# Neurospora crassa NCU05270 Eukaryotic translation initiation factor 5B [Q7S829]

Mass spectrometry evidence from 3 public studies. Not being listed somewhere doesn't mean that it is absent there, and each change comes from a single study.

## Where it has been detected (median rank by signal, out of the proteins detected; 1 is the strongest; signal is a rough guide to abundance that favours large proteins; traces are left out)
• mycelium; #100 of 3600 (1 study)
• cultured cells; #190 of 3200 (2 studies, 83 to 290)
• conidia; #210 of 3600 (1 study)